## Oryctolagus cuniculus G1U2Z9 – 40S ribosomal protein S2

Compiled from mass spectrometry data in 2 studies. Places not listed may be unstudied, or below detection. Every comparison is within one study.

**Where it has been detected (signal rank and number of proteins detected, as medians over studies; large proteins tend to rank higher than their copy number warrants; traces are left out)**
- liver (Oryctolagus cuniculus with Rabbit haemorrhagic disease virus) | #420 of 1200 (1 study)
- liver | #460 of 1100 (1 study)
- heart left ventricle | #2600 of 4300 (1 study)